**Protein composition of wild-type baker's yeast mitochondria from blue native complexome profiling [1-326 of 2608]**

Mitochondria were isolated from wild-type Saccharomyces cerevisiae and gently solubilized with digitonin so that protein complexes stay intact. The complexes were then separated by size on a blue native gel, the lane was cut into 60 slices, and each slice was analysed by mass spectrometry. Adding up each protein's signal across all slices gives an overview of what the mitochondrial preparation contains. This wild-type strain is the reference for a study of yeast lacking PEX19, a gene needed to build peroxisomes whose loss in humans causes Zellweger spectrum disorder.

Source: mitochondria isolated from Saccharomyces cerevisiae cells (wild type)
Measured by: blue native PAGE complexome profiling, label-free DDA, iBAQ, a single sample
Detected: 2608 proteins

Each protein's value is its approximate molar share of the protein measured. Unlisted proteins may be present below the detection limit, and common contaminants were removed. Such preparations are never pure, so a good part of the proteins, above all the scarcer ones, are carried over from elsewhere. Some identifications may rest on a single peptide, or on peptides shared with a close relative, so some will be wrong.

Gene	Description	Amount (%)	Annotated in
POR1	Non-selective voltage-gated ion channel 1	6.4	mitochondrion
ATP1	ATP synthase subunit alpha, mitochondrial	3.1	mitochondrion
ATP2	ATP synthase subunit beta, mitochondrial	2.8	mitochondrion
QCR2	Cytochrome b-c1 complex subunit 2, mitochondrial	2.5	mitochondrion
COR1	Cytochrome b-c1 complex subunit 1, mitochondrial	2.3	mitochondrion
PET9	ADP,ATP carrier protein 2	2.1	mitochondrion
ILV5	Ketol-acid reductoisomerase, mitochondrial	1.9	mitochondrion
QCR7	Cytochrome b-c1 complex subunit 7, mitochondrial	1.8	mitochondrion
MIR1	Mitochondrial phosphate carrier protein	1.8	mitochondrion
CIT1	Citrate synthase, mitochondrial	1.5	mitochondrion
TDH3	Glyceraldehyde-3-phosphate dehydrogenase 3	1.5	cytoplasm and mitochondrion
ATP5	ATP synthase subunit 5, mitochondrial	1.4	mitochondrion
MDH1	Malate dehydrogenase, mitochondrial	1.3	mitochondrion
RIP1	Cytochrome b-c1 complex subunit Rieske, mitochondrial	1.2	mitochondrion
CYT1	Cytochrome c1, heme protein, mitochondrial	1.2	mitochondrion
COX9	Cytochrome c oxidase subunit 9, mitochondrial	1.2	mitochondrion
SSC1	Import motor subunit, mitochondrial	1.1	mitochondrion
TEF1	Elongation factor 1-alpha	0.98	cytoplasm and cytoskeleton
ATP7	ATP synthase subunit d, mitochondrial	0.93	mitochondrion
ATP4	ATP synthase subunit 4, mitochondrial	0.88	mitochondrion
COX2	Cytochrome c oxidase subunit 2	0.87	mitochondrion
QCR10	Cytochrome b-c1 complex subunit 10, mitochondrial	0.87	mitochondrion
ATP3	ATP synthase subunit gamma, mitochondrial	0.87	mitochondrion
COX4	Cytochrome c oxidase subunit 4, mitochondrial	0.84	mitochondrion
HSP10	10 kDa heat shock protein, mitochondrial	0.82	mitochondrion
ENO1	Enolase 1	0.81	cytoplasm
IDH2	Isocitrate dehydrogenase [NAD] subunit 2, mitochondrial	0.81	mitochondrion
ALD4	Potassium-activated aldehyde dehydrogenase, mitochondrial	0.79	mitochondrion
CYC1	Cytochrome c isoform 1	0.78	mitochondrion
NDI1	Rotenone-insensitive NADH-ubiquinone oxidoreductase, mitochondrial	0.77	mitochondrion
SDH1	Succinate dehydrogenase [ubiquinone] flavoprotein subunit, mitochondrial	0.72	mitochondrion
PGK1	Phosphoglycerate kinase	0.72	cytoplasm and mitochondrion
ACO1	Aconitate hydratase, mitochondrial	0.7	mitochondrion and cytoplasm
OM14	Mitochondrial outer membrane protein OM14	0.69	mitochondrion
HSP60	Heat shock protein 60, mitochondrial	0.69	mitochondrion
ATP15	ATP synthase subunit epsilon, mitochondrial	0.68	mitochondrion
COX6	Cytochrome c oxidase subunit 6, mitochondrial	0.64	mitochondrion
SDH2	Succinate dehydrogenase [ubiquinone] iron-sulfur subunit, mitochondrial	0.64	mitochondrion
ATP17	ATP synthase subunit f, mitochondrial	0.64	mitochondrion
SFC1	Succinate/fumarate mitochondrial transporter	0.63	mitochondrion
ATP20	ATP synthase subunit g, mitochondrial	0.6	mitochondrion
IDH1	Isocitrate dehydrogenase [NAD] subunit 1, mitochondrial	0.59	mitochondrion
GUT2	Glycerol-3-phosphate dehydrogenase, mitochondrial	0.57	mitochondrion
ATP18	ATP synthase subunit J, mitochondrial	0.57	mitochondrion
QCR9	Cytochrome b-c1 complex subunit 9, mitochondrial	0.56	mitochondrion
ACH1	Acetyl-CoA hydrolase	0.53	cytoplasm
KGD1	2-oxoglutarate dehydrogenase, mitochondrial	0.47	mitochondrion
LSC1	Succinate--CoA ligase [ADP-forming] subunit alpha, mitochondrial	0.47	mitochondrion
NDE1	External NADH-ubiquinone oxidoreductase 1, mitochondrial	0.46	mitochondrion
OM45	Mitochondrial outer membrane protein OM45	0.46	mitochondrion
BAT1	Branched-chain-amino-acid aminotransferase, mitochondrial	0.46	mitochondrion
KGD2	Dihydrolipoyllysine-residue succinyltransferase component of 2-oxoglutarate dehydrogenase complex, mitochondrial	0.42	mitochondrion
TUF1	Elongation factor Tu, mitochondrial	0.41	mitochondrion
COX26	Cytochrome c oxidase subunit 26, mitochondrial	0.41	mitochondrion
TDH1	Glyceraldehyde-3-phosphate dehydrogenase 1	0.39	cytoplasm
YHB1	Flavohemoprotein	0.38	cytoplasm
GPM1	Phosphoglycerate mutase 1	0.36	cytoplasm and mitochondrion
SDH4	Succinate dehydrogenase [ubiquinone] cytochrome b small subunit, mitochondrial	0.36	mitochondrion
ILV2	Acetolactate synthase catalytic subunit, mitochondrial	0.35	mitochondrion
ATP16	ATP synthase subunit delta, mitochondrial	0.35	mitochondrion
TOM40	Mitochondrial import receptor subunit TOM40	0.35	mitochondrion
LEU4	2-isopropylmalate synthase	0.34	cytoplasm and mitochondrion
FBA1	Fructose-bisphosphate aldolase	0.34	
CYB2	L-lactate dehydrogenase (cytochrome)	0.34	mitochondrion
COX13	Cytochrome c oxidase subunit 13, mitochondrial	0.34	mitochondrion
PHB1	Prohibitin-1	0.34	mitochondrion
SOD2	Superoxide dismutase [Mn], mitochondrial	0.34	mitochondrion
ILV6	Acetolactate synthase small subunit, mitochondrial	0.33	mitochondrion
LPD1	Dihydrolipoyl dehydrogenase, mitochondrial	0.33	mitochondrion
LSP1	Sphingolipid long chain base-responsive protein LSP1	0.33	cytoplasm and cell cortex
PIL1	Sphingolipid long chain base-responsive protein PIL1	0.33	lipid droplet
RIM1	Single-stranded DNA-binding protein RIM1, mitochondrial	0.31	mitochondrion
COX7	Cytochrome c oxidase subunit 7, mitochondrial	0.31	mitochondrion
COB	Cytochrome b	0.31	mitochondrion
FUM1	Fumarate hydratase, mitochondrial	0.3	mitochondrion and cytoplasm
ATP19	ATP synthase subunit K, mitochondrial	0.29	mitochondrion
IDP1	Isocitrate dehydrogenase [NADP], mitochondrial	0.28	mitochondrion
LEU2	3-isopropylmalate dehydrogenase	0.27	cytoplasm
PRX1	Peroxiredoxin PRX1, mitochondrial	0.26	mitochondrion
ADH1	Alcohol dehydrogenase 1	0.26	cytoplasm
PHB2	Prohibitin-2	0.25	mitochondrion
TPI1	Triosephosphate isomerase	0.25	
HSP78	Heat shock protein 78, mitochondrial	0.24	mitochondrion
COX1	Cytochrome c oxidase subunit 1	0.23	mitochondrion
SDH3	Succinate dehydrogenase [ubiquinone] cytochrome b subunit, mitochondrial	0.23	mitochondrion
COX5A	Cytochrome c oxidase subunit 5A, mitochondrial	0.23	mitochondrion
COX8	Cytochrome c oxidase subunit 8, mitochondrial	0.21	mitochondrion
LSC2	Succinate--CoA ligase [ADP-forming] subunit beta, mitochondrial	0.21	mitochondrion
MIC10	MICOS complex subunit MIC10	0.21	mitochondrion
GGC1	Mitochondrial GTP/GDP carrier protein 1	0.21	mitochondrion
HSP26	Heat shock protein 26	0.21	
QCR8	Cytochrome b-c1 complex subunit 8, mitochondrial	0.2	mitochondrion
MMF1	Protein MMF1, mitochondrial	0.2	mitochondrion
MIC60	MICOS complex subunit MIC60	0.2	mitochondrion
PIC2	Mitochondrial phosphate carrier protein 2	0.19	mitochondrion
MCR1	NADH-cytochrome b5 reductase 2	0.19	mitochondrion
ATP14	ATP synthase subunit H, mitochondrial	0.18	mitochondrion
ILV3	Dihydroxy-acid dehydratase, mitochondrial	0.18	mitochondrion
RPL35B	Large ribosomal subunit protein uL29B	0.18	cytoplasm
QCR6	Cytochrome b-c1 complex subunit 6, mitochondrial	0.17	mitochondrion
ADH3	Alcohol dehydrogenase 3, mitochondrial	0.17	mitochondrion
RPS25A	Small ribosomal subunit protein eS25A	0.17	cytoplasm
PDH1	Probable 2-methylcitrate dehydratase	0.17	
ENO2	Enolase 2	0.17	cytoplasm
CDC19	Pyruvate kinase 1	0.16	
YMR31	Alpha-ketoglutarate dehydrogenase subunit 4, mitochondrial	0.16	mitochondrion
TOM7	Mitochondrial import receptor subunit TOM7	0.16	mitochondrion
CPR3	Peptidyl-prolyl cis-trans isomerase C, mitochondrial	0.15	mitochondrion
RPL17A	Large ribosomal subunit protein uL22A	0.15	cytoplasm
RCF2	Respiratory supercomplex factor 2, mitochondrial	0.14	mitochondrion
MGE1	GrpE protein homolog, mitochondrial	0.14	mitochondrion
SSA1	Heat shock protein SSA1	0.14	cytoplasm and secreted
RPS18B	Small ribosomal subunit protein uS13B	0.14	cytoplasm
YHM2	Citrate/oxoglutarate carrier protein	0.14	mitochondrion
RPS31	Ubiquitin-ribosomal protein eS31 fusion protein	0.13	cytoplasm and nucleus
CBP4	Assembly factor CBP4	0.13	mitochondrion
OAC1	Mitochondrial oxaloacetate transport protein	0.13	mitochondrion
RPL12B	Large ribosomal subunit protein uL11B	0.13	cytoplasm
RPL25	Large ribosomal subunit protein uL23	0.13	cytoplasm
RPL19B	Large ribosomal subunit protein eL19	0.13	cytoplasm
RPL20B	Large ribosomal subunit protein eL20B	0.13	cytoplasm
RPS8B	Small ribosomal subunit protein eS8B	0.13	cytoplasm
TSA1	Peroxiredoxin TSA1	0.12	cytoplasm
RPS6B	Small ribosomal subunit protein eS6B	0.12	cytoplasm and nucleus
DPM1	Dolichol-phosphate mannosyltransferase	0.12	endoplasmic reticulum
RPL2B	Large ribosomal subunit protein uL2B	0.12	cytoplasm
MIC19	MICOS complex subunit MIC19	0.12	mitochondrion
RPL26B	Large ribosomal subunit protein uL24B	0.12	cytoplasm
ACT1	Actin	0.12	cytoplasm and cytoskeleton
ODC1	Mitochondrial 2-oxodicarboxylate carrier 1	0.12	mitochondrion
PDC1	Pyruvate decarboxylase isozyme 1	0.12	cytoplasm and nucleus
HYR1	Glutathione peroxidase-like peroxiredoxin HYR1	0.12	cytoplasm and mitochondrion
TIM23	Mitochondrial import inner membrane translocase subunit TIM23	0.12	mitochondrion
RPL13B	Large ribosomal subunit protein eL13B	0.12	cytoplasm
RPS17B	Small ribosomal subunit protein eS17B	0.12	cytoplasm
RPS26B	Small ribosomal subunit protein eS26B	0.11	cytoplasm
RPS15	Small ribosomal subunit protein uS19	0.11	cytoplasm
HHF1	Histone H4	0.11	nucleus and chromosome
RPS5	Small ribosomal subunit protein uS7	0.11	cytoplasm
RPL21A	Large ribosomal subunit protein eL21A	0.11	cytoplasm
RPS7A	Small ribosomal subunit protein eS7A	0.11	cytoplasm and nucleus
RPL38	Large ribosomal subunit protein eL38	0.11	cytoplasm
MPM1	Mitochondrial peculiar membrane protein 1	0.11	mitochondrion
PUT2	Delta-1-pyrroline-5-carboxylate dehydrogenase, mitochondrial	0.11	mitochondrion
FIS1	Mitochondrial fission 1 protein	0.11	mitochondrion
ABF2	ARS-binding factor 2, mitochondrial	0.11	mitochondrion and nucleus
RCF1	Respiratory supercomplex factor 1, mitochondrial	0.11	mitochondrion
RHO1	GTP-binding protein RHO1	0.11	cell membrane and endosome membrane
FAA1	Long-chain-fatty-acid--CoA ligase 1	0.11	lipid droplet and cell membrane
RPS14A	Small ribosomal subunit protein uS11A	0.1	cytoplasm and nucleus
RPL7B	Large ribosomal subunit protein uL30B	0.1	cytoplasm
CPR1	Peptidyl-prolyl cis-trans isomerase	0.1	cytoplasm and nucleus
RPS11B	Small ribosomal subunit protein uS17B	0.1	cytoplasm
ETR1	Enoyl-[acyl-carrier-protein] reductase, mitochondrial	0.1	mitochondrion
RPL10	Large ribosomal subunit protein uL16	0.1	cytoplasm
RPL15A	Large ribosomal subunit protein eL15A	0.1	cytoplasm
RPL30	Large ribosomal subunit protein eL30	0.1	cytoplasm
VPH1	V-type proton ATPase subunit a, vacuolar isoform	0.1	vacuole
RPL36A	Large ribosomal subunit protein eL36A	0.1	cytoplasm
HHT1	Histone H3	0.1	nucleus and chromosome
CKS1	Cyclin-dependent kinases regulatory subunit	0.099	
RPS13	Small ribosomal subunit protein uS15	0.098	cytoplasm
MRPS17	Small ribosomal subunit protein uS17m	0.097	mitochondrion
ALD5	Aldehyde dehydrogenase 5, mitochondrial	0.096	mitochondrion
CBP6	Cytochrome B pre-mRNA-processing protein 6	0.096	mitochondrion
RPP0	Large ribosomal subunit protein uL10	0.096	cytoplasm
RPS24B	Small ribosomal subunit protein eS24B	0.096	cytoplasm
HEM15	Ferrochelatase, mitochondrial	0.095	mitochondrion
RPL31B	Large ribosomal subunit protein eL31B	0.095	cytoplasm
MRPL33	Large ribosomal subunit protein uL30m	0.094	mitochondrion
SHM1	Serine hydroxymethyltransferase, mitochondrial	0.094	mitochondrion
RPS0B	Small ribosomal subunit protein uS2B	0.094	cytoplasm
VMA3	V-type proton ATPase subunit c	0.093	vacuole
HYP2	Eukaryotic translation initiation factor 5A-1	0.093	cytoplasm
AIM24	Altered inheritance of mitochondria protein 24, mitochondrial	0.092	mitochondrion
ARG7	Arginine biosynthesis bifunctional protein ArgJ, mitochondrial	0.092	mitochondrion
RPS9B	Small ribosomal subunit protein uS4B	0.092	cytoplasm and nucleus
ILV1	Threonine dehydratase, mitochondrial	0.092	mitochondrion
TIM44	Mitochondrial import inner membrane translocase subunit TIM44	0.09	mitochondrion
ARF2	ADP-ribosylation factor 2	0.09	Golgi
AAC1	ADP,ATP carrier protein 1	0.089	mitochondrion
VMA6	V-type proton ATPase subunit d	0.088	vacuole
KES1	Oxysterol-binding protein homolog 4	0.086	cytoplasm and Golgi
ADH4	Alcohol dehydrogenase 4	0.086	mitochondrion
TOM22	Mitochondrial import receptor subunit TOM22	0.085	mitochondrion
KAR2	Endoplasmic reticulum chaperone BiP	0.084	endoplasmic reticulum
TIM11	ATP synthase subunit e, mitochondrial	0.084	mitochondrion
RPL24B	Large ribosomal subunit protein eL24B	0.083	cytoplasm
RPS12	Small ribosomal subunit protein eS12	0.083	cytoplasm
PDB1	Pyruvate dehydrogenase E1 component subunit beta, mitochondrial	0.082	mitochondrion
RPL5	Large ribosomal subunit protein uL18	0.081	cytoplasm and nucleus
HTA2	Histone H2A.2	0.081	nucleus and chromosome
PAM17	Presequence translocated-associated motor subunit PAM17, mitochondrial	0.081	mitochondrion
RPL27B	Large ribosomal subunit protein eL27B	0.081	cytoplasm
RPL18B	Large ribosomal subunit protein eL18B	0.08	cytoplasm
DLD1	D-lactate dehydrogenase [cytochrome] 1, mitochondrial	0.08	mitochondrion
RPS27B	Small ribosomal subunit protein eS27B	0.078	cytoplasm
TDH2	Glyceraldehyde-3-phosphate dehydrogenase 2	0.078	cytoplasm
RPS16B	Small ribosomal subunit protein uS9B	0.077	cytoplasm
RPL6B	Large ribosomal subunit protein eL6B	0.075	cytoplasm
ALD6	Magnesium-activated aldehyde dehydrogenase, cytosolic	0.075	cytoplasm
PAM18	Mitochondrial import inner membrane translocase subunit TIM14	0.074	mitochondrion
EHT1	Medium-chain fatty acid ethyl ester synthase/esterase 2	0.074	
RPS1B	Small ribosomal subunit protein eS1B	0.074	cytoplasm
TOM70	Mitochondrial import receptor subunit TOM70	0.074	mitochondrion
SEC4	Ras-related protein SEC4	0.073	cytoplasmic vesicle and secretory vesicle membrane
COX15	Heme A synthase COX15	0.072	mitochondrion
RPS20	Small ribosomal subunit protein uS10	0.072	cytoplasm
ZEO1	Protein ZEO1	0.071	cell membrane
AGX1	Alanine--glyoxylate aminotransferase 1	0.071	
ERG2	C-8 sterol isomerase ERG2	0.071	endoplasmic reticulum
MRPL39	Large ribosomal subunit protein bL33m	0.071	mitochondrion
TMA19	Translationally-controlled tumor protein homolog	0.071	cytoplasm and cytoskeleton
RPL4A	Large ribosomal subunit protein uL4A	0.07	cytoplasm and nucleus
MRPS16	Small ribosomal subunit protein bS16m	0.07	mitochondrion
AIM17	Probable oxidoreductase AIM17	0.069	mitochondrion
CBP3	Protein CBP3, mitochondrial	0.068	mitochondrion
PBI2	Protease B inhibitor 2	0.068	cytoplasm
SAR1	Small COPII coat GTPase SAR1	0.068	cytoplasmic vesicle and copii-coated vesicle membrane
RPL22A	Large ribosomal subunit protein eL22A	0.068	cytoplasm
LYS12	Homoisocitrate dehydrogenase, mitochondrial	0.067	mitochondrion
RPL1B	Large ribosomal subunit protein uL1B	0.067	cytoplasm
YNR034W-A	Uncharacterized protein YNR034W-A	0.067	cytoplasm
PGI1	Glucose-6-phosphate isomerase	0.067	cytoplasm and cytosol
RDL1	Thiosulfate:glutathione sulfurtransferase	0.066	mitochondrion
TOM20	Mitochondrial import receptor subunit TOM20	0.065	mitochondrion
ZRT1	Zinc-regulated transporter 1	0.065	membrane
RPS21B	Small ribosomal subunit protein eS21B	0.064	cytoplasm
RPS3	Small ribosomal subunit protein uS3	0.064	cytoplasm
RPS10A	Small ribosomal subunit protein eS10A	0.064	cytoplasm
MEF1	Elongation factor G, mitochondrial	0.064	mitochondrion
MIC26	MICOS subunit MIC26	0.063	mitochondrion
GRX2	Glutaredoxin-2	0.063	cytoplasm and mitochondrion
YNK1	Nucleoside diphosphate kinase	0.063	cytoplasm and mitochondrion
ATP6	ATP synthase subunit a	0.062	mitochondrion
VMA9	V-type proton ATPase subunit e	0.062	vacuole
RPS4B	Small ribosomal subunit protein eS4B	0.062	cytoplasm
ERV14	ER-derived vesicles protein ERV14	0.062	endoplasmic reticulum and Golgi
RPL11B	Large ribosomal subunit protein uL5B	0.062	cytoplasm and nucleus
CIR2	Probable electron transfer flavoprotein-ubiquinone oxidoreductase, mitochondrial	0.062	mitochondrion
MIC27	MICOS complex subunit MIC27	0.062	mitochondrion
DLD2	D-2-hydroxyglutarate--pyruvate transhydrogenase DLD2	0.062	mitochondrion
ZRC1	Vacuolar zinc transporter ZRC1	0.061	vacuole
SSB2	Ribosome-associated molecular chaperone SSB2	0.061	cytoplasm
RSM27	Small ribosomal subunit protein mS33	0.059	mitochondrion
AIM41	Altered inheritance of mitochondria protein 41, mitochondrial	0.058	mitochondrion
ASC1	Small ribosomal subunit protein RACK1	0.058	cytoplasm
RPS19B	Small ribosomal subunit protein eS19B	0.058	cytoplasm
RPL43B	Large ribosomal subunit protein eL43B	0.058	cytoplasm
PST2	Protoplast secreted protein 2	0.057	secreted
RPL14B	Large ribosomal subunit protein eL14B	0.057	cytoplasm
COA1	Cytochrome c oxidase assembly factor 1	0.057	mitochondrion
FMP52	Protein FMP52, mitochondrial	0.057	mitochondrion
YJR085C	TMEM14 protein homolog YJR085C	0.057	mitochondrion and membrane
CAT2	Carnitine O-acetyltransferase, mitochondrial	0.057	mitochondrion and peroxisome
ARG5,6	Protein ARG5,6, mitochondrial	0.056	mitochondrion
MRP51	Small ribosomal subunit protein bS1m	0.056	mitochondrion
YME2	Mitochondrial escape protein 2	0.056	mitochondrion
RPL33B	Large ribosomal subunit protein eL33B	0.055	cytoplasm
PET100	Protein PET100, mitochondrial	0.055	mitochondrion
ALO1	D-arabinono-1,4-lactone oxidase	0.055	mitochondrion
HSC82	ATP-dependent molecular chaperone HSC82	0.054	cytoplasm and mitochondrion
MRP1	Small ribosomal subunit protein mS43	0.054	mitochondrion
RSM19	Small ribosomal subunit protein uS19m	0.054	mitochondrion
RPL9B	Large ribosomal subunit protein uL6B	0.054	cytoplasm
MNP1	Large ribosomal subunit protein bL12m	0.054	mitochondrion
MRP13	Small ribosomal subunit protein mS27	0.053	mitochondrion
TIF1	ATP-dependent RNA helicase eIF4A	0.052	cytoplasm
ERG9	Squalene synthase ERG9	0.051	endoplasmic reticulum and microsome
TAL1	Transaldolase	0.051	
RPL16A	Large ribosomal subunit protein uL13A	0.05	cytoplasm
ICL1	Isocitrate lyase	0.049	cytoplasm and secreted
RSM26	Small ribosomal subunit protein mS42	0.049	mitochondrion
ADK1	Adenylate kinase	0.049	cytoplasm and cytosol
MDM38	Mitochondrial distribution and morphology protein 38	0.049	mitochondrion
MIC12	MICOS complex subunit MIC12	0.048	mitochondrion
INO1	Inositol-3-phosphate synthase	0.048	cytoplasm
YOR020W-A	Uncharacterized protein YOR020W-A	0.048	mitochondrion
RPL34A	Large ribosomal subunit protein eL34A	0.047	cytoplasm
ERG6	Sterol 24-C-methyltransferase ERG6	0.047	microsome and mitochondrion
MSS51	Protein MSS51, mitochondrial	0.047	mitochondrion
GVP36	Protein GVP36	0.047	Golgi
AHP1	Peroxiredoxin AHP1	0.047	cytoplasm
CRC1	Mitochondrial carnitine carrier	0.047	mitochondrion
CIR1	Probable electron transfer flavoprotein subunit beta	0.047	mitochondrion
ISD11	Protein ISD11	0.047	mitochondrion
NIF3	NGG1-interacting factor 3	0.047	mitochondrion
MBA1	Inner membrane mitoribosome receptor MBA1, mitochondrial	0.046	mitochondrion
MDH3	Malate dehydrogenase, peroxisomal	0.045	peroxisome
AIM45	Probable electron transfer flavoprotein subunit alpha, mitochondrial	0.045	mitochondrion
SAH1	Adenosylhomocysteinase	0.045	
MRPL8	Large ribosomal subunit protein bL17m	0.045	mitochondrion
YOP1	Protein YOP1	0.045	endoplasmic reticulum and Golgi
RTN1	Reticulon-like protein 1	0.045	endoplasmic reticulum
PSA1	Mannose-1-phosphate guanyltransferase	0.045	cytoplasm
MRPS9	Small ribosomal subunit protein uS9m	0.045	mitochondrion
PAM16	Mitochondrial import inner membrane translocase subunit TIM16	0.044	mitochondrion
EFT1	Elongation factor 2	0.044	cytoplasm
VMA2	V-type proton ATPase subunit B	0.044	vacuole
WTM1	Transcriptional modulator WTM1	0.044	cytoplasm and nucleus
GPD1	Glycerol-3-phosphate dehydrogenase [NAD(+)] 1	0.043	cytoplasm and peroxisome
HOM2	Aspartate-semialdehyde dehydrogenase	0.043	cytoplasm and cytosol
RPL3	Large ribosomal subunit protein uL3	0.043	cytoplasm
YPR098C	Uncharacterized mitochondrial outer membrane protein YPR098C	0.042	mitochondrion
RPL8A	Large ribosomal subunit protein eL8A	0.042	cytoplasm
GCV3	Glycine cleavage system H protein, mitochondrial	0.042	mitochondrion
RSM7	Small ribosomal subunit protein uS7m	0.042	mitochondrion
HTB2	Histone H2B.2	0.041	nucleus and chromosome
RPL39	Large ribosomal subunit protein eL39	0.041	cytoplasm
GLK1	Glucokinase-1	0.041	
CIT2	Citrate synthase, peroxisomal	0.041	cytoplasm and peroxisome
MBF1	Multiprotein-bridging factor 1	0.041	cytoplasm and nucleus
NFU1	NifU-like protein, mitochondrial	0.04	mitochondrion
AYR1	NADPH-dependent 1-acyldihydroxyacetone phosphate reductase	0.04	lipid droplet and mitochondrion
MRPS28	Small ribosomal subunit protein uS15m	0.04	mitochondrion
RPS22B	Small ribosomal subunit protein uS8B	0.04	cytoplasm
IMG1	Large ribosomal subunit protein bL19m	0.04	mitochondrion
FMP10	Uncharacterized mitochondrial membrane protein FMP10	0.04	mitochondrion
RPL28	Large ribosomal subunit protein uL15	0.04	cytoplasm
RSM25	Small ribosomal subunit protein mS23	0.039	mitochondrion
PEX11	Peroxisomal membrane protein PMP27	0.039	peroxisome
MGM101	Mitochondrial genome maintenance protein MGM101	0.038	mitochondrion
PET123	Small ribosomal subunit protein mS26	0.038	mitochondrion
BMH1	Protein BMH1	0.038	
NUC1	Mitochondrial nuclease	0.038	mitochondrion
PMA1	Plasma membrane ATPase 1	0.037	cell membrane

The most abundant proteins are the outer-membrane porin POR1, subunits of ATP synthase and the cytochrome bc1 complex, inner-membrane carriers such as PET9 and MIR1, and citric acid cycle enzymes. Yeast has no proton-pumping complex I, and its single-subunit NADH dehydrogenases NDI1 and NDE1 appear in its place. Glycolytic enzymes (TDH3, ENO1, PGK1) and elongation factor TEF1 are also near the top, most likely cytosolic material carried along in the mitochondrial preparation.